# Homo sapiens MYO15A, Unconventional myosin-XV

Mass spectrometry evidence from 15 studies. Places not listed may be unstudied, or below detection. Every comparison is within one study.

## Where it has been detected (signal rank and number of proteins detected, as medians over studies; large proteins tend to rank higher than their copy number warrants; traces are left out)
• BE(2)-C cells — rank 810 of 3500 (1 study)
• Caki-2 cells — rank 580 of 910 (1 study)
• SK-OV-3 cells — rank 1600 of 4800 (1 study)
• NCI-H292 cells — rank 1900 of 6000 (1 study)
• hCMEC/D3 cells — rank 1900 of 3200 (1 study)
• heart left ventricle — rank 1700 of 2500 (1 study)
• medulla oblongata — rank 1900 of 2900 (1 study)
• KCNR cells — rank 4200 of 8700 (1 study)
• MAST109 cells — rank 4500 of 8700 (1 study)
• HFFF-TERT fibroblasts (Homo sapiens with human cytomegalovirus) — rank 4300 of 7300 (1 study)
• Mast97 cells — rank 4800 of 8700 (1 study)
• U2OS cells — rank 4500 of 6700 (1 study)
• TEX cells — rank 4700 of 6800 (1 study)
• HFFF-TERT fibroblasts (Homo sapiens with Human betaherpesvirus 5) — rank 5200 of 7800 (1 study)

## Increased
• adrenal gland tissue from children | adrenocortical tumour vs normal adrenal tissue | 1.5× (n=32)
• primary human brain astrocytes cultured from healthy cortical tissue | SARS-CoV-2 infection vs mock | 1.6× (n=3)
• primary human brain astrocytes cultured from healthy cortical tissue | HIV-1 and SARS-CoV-2 co-infection vs mock | 2.1× (n=3)

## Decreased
• primary B cells isolated from human peripheral blood and cultured | EBV infection (2 days) vs uninfected | 1.4× (n=3)
• primary B cells isolated from human peripheral blood and cultured | EBV infection (4 days) vs uninfected | 2.3× (n=3)
• primary B cells isolated from human peripheral blood and cultured | EBV infection (7 days) vs uninfected | 2.6× (n=3)
• primary B cells isolated from human peripheral blood and cultured | EBV infection (14 days) vs uninfected | 2.3× (n=3)
• primary B cells isolated from human peripheral blood and cultured | EBV infection (28 days) vs uninfected | 2.1× (n=3)